Title: CHLRE_01g014350v5 Glutaredoxin-dependent peroxiredoxin, Chlamydomonas reinhardtii

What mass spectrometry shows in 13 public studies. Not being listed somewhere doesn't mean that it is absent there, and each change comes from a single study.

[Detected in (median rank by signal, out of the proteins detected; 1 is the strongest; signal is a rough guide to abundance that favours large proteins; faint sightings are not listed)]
• cultured cells — no. 840 of 2600 (12 studies, middle half 720 to 1000)

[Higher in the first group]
• Chlamydomonas reinhardtii CC-4349 cells grown photoautotrophically; very low CO2 (24 h) vs high CO2, in CP12 deletion mutant: 1.9× (n=6)

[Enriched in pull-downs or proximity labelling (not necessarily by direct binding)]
• anti-HA pull-downs of plastid ribosomes (uL5c-HA) from Chlamydomonas reinhardtii CC-1690 cells vs anti-HA pull-downs from Chlamydomonas reinhardtii CC-1690 cells without HA-tagged protein; uL5c-HA pull-down vs untagged control, both after 15 min at 40 °C: 4.2× (n=3)
• anti-HA pull-downs of plastid ribosomes (uL5c-HA) from Chlamydomonas reinhardtii CC-1690 cells vs anti-HA pull-downs from Chlamydomonas reinhardtii CC-1690 cells without HA-tagged protein; uL5c-HA pull-down vs untagged control, both after 180 min at 40 °C: 19× (n=3)